Dmel\CG16965, MIP16835p1 in Drosophila melanogaster

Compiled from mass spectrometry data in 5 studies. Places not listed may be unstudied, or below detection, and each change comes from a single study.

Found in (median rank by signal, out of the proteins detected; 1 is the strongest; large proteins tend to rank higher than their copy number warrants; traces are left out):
- midgut | #840 of 1400 (1 study)

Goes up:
- salm knockdown vs wild type, in indirect flight muscles of adult Drosophila melanogaster: 3.3× (n=2)
- POLγ exonuclease-deficient mtDNA mutator vs tamas wild-type control, in whole third instar Drosophila melanogaster larvae: 4.9× (n=4)

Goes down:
- Lsp2 RNAi vs lacZ RNAi control, in adult female Drosophila melanogaster at day 4: 1.7× (n=6)
- P. entomophila infection (16 h) vs uninfected, in dissected guts of adult male Drosophila melanogaster: 2.1× (n=5)
- P. entomophila infection (16 h) vs uninfected, in dissected guts of adult female Drosophila melanogaster: 2.2× (n=5)